Title: Sus scrofa sulfide quinone reductase-like (yeast) (SQRDL), nuclear gene encoding mitochondrial protein, mRNA. (SQRDL), Sus scrofa

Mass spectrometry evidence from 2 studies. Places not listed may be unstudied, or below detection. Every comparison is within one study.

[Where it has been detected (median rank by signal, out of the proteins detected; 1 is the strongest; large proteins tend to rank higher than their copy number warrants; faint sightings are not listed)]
• peripheral blood mononuclear cells  #640 of 2800 (1 study)
• left ventricle  #1300 of 5000 (1 study)
• left atrium  #1400 of 5200 (1 study)
• right ventricle  #1400 of 5000 (1 study)
• right atrium  #1400 of 5200 (1 study)